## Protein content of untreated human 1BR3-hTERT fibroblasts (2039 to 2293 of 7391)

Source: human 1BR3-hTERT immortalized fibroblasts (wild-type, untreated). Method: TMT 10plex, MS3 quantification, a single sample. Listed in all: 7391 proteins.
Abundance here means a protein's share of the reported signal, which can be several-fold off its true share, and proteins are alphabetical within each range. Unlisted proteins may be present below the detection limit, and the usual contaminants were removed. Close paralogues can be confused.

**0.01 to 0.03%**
* ABR
* ACAA1
* ACAP2
* ADPRS
* AKAP1
* AKAP8L
* ALG5
* ANKRD13A
* ANKRD17
* ARFGAP1
* ARFGAP2
* ARFGEF1
* ARHGAP12
* ARHGEF10
* ARHGEF40
* ARMCX2
* ASL
* ATP6V0D1
* ATP6V1E1
* AUP1
* AURKB
* BAG6
* BCL2L13
* BSG
* C2orf49
* CAPNS1
* CAVIN2
* CCPG1
* CDC42BPA
* CDK6
* CDK7
* CDV3
* CFDP1
* CHAF1B
* CHD3
* CHP1
* CIAO1
* CLCC1
* CLDN11
* CLPB
* CLTB
* CMAS
* CMPK1
* CNOT3
* CNPY2
* COPG2
* COPS6
* CPPED1
* CPT2
* CRIM1
* CSTF2
* CTIF
* CUL7
* CYB5B
* CYRIB
* DARS2
* DAZAP1
* DDRGK1
* DDX20
* DLG1
* DNAJC10
* DRG2
* EDC3
* EFHD2
* EIF2B3
* EIF2B5
* ELOC
* EMILIN1
* ERCC3
* EXOSC4
* EXOSC7
* FAHD2A
* FAM111A
* FAM50A
* FAM98B
* FARP1
* FAT4
* FKBP11
* FOXK1
* GADD45GIP1
* GATAD2A
* GLO1
* GMPR2
* GNL3L
* GNS
* GOLM1
* GPC1
* GRHPR
* GRN
* GSDME
* GSS
* GSTK1
* GTF2E2
* GTF3C4
* H2AX
* HERC2
* HMMR
* HNRNPH1
* HTATIP2
* IGBP1
* IGF2BP2
* INCENP
* IPO8
* ITGA1
* IWS1
* KDM2A
* KIN
* KPNA6
* KRI1
* KRT18
* LAMA4
* LDLR
* LUM
* MAN2B1
* MAP7D3
* MBD2
* MBNL1
* MEAK7
* MET
* MMP1
* MMP14
* MMP2
* MORC3
* MRPS26
* MRPS7
* MT1E
* MTHFD2
* MTPN
* NACA
* NDUFA10
* NDUFA4
* NFATC4
* NFKB2
* NFS1
* NHP2
* NLE1
* NSA2
* NUDT5
* NUP37
* OAS3
* P3H4
* PAPOLA
* PBXIP1
* PDE12
* PDPR
* PEAK1
* PELO
* PEX19
* PFKL
* PGP
* PIN1
* PITPNA
* PLBD2
* POLR2H
* PPAT
* PPIG
* PPIL1
* PPP1R8
* PPP3R1
* PPP4R2
* PPWD1
* PRDX4
* PRKAA1
* PRKCD
* PRRC1
* PSMB5
* PSMD7
* PTDSS1
* PTMS
* PTPN12
* PTPRK
* PUM1
* PURB
* PUS1
* QSOX2
* RAB12
* RABGGTA
* RANBP3
* RAP1B
* RAPH1
* RBBP5
* RBM10
* RBM5
* RELCH
* RFTN1
* RHOT2
* RPP30
* RPRD1A
* S100A10
* SBF1
* SCAF1
* SCAMP3
* SCYL1
* SDC1
* SDC2
* SEC22B
* SEC24B
* SEC62
* SEL1L
* SERPINB6
* SETD3
* SF3B5
* SF3B6
* SH3PXD2B
* SLC16A3
* SLC27A4
* SLC4A1AP
* SLC4A2
* SLC4A7
* SLFN11
* SNRPC
* SNRPE
* SOAT1
* SRBD1
* SRM
* SSR1
* STAM
* STK39
* STT3B
* SUMO2
* SURF4
* TAB1
* TACC3
* TAF15
* TAP2
* TBC1D2
* TBC1D5
* TELO2
* THOC1
* TMED9
* TMX2
* TNS3
* TOR1A
* TPM3
* TRA2B
* TRAPPC8
* TRIP13
* TTC1
* TTC4
* TUBB3
* UBASH3B
* UBE3A
* UBE3C
* UBXN7
* UCHL3
* UTP11
* VDAC3
* VWA8
* WDR11
* WDR46
* WDR82
* XXYLT1
* YBX3
* ZC3HC1
* ZCCHC8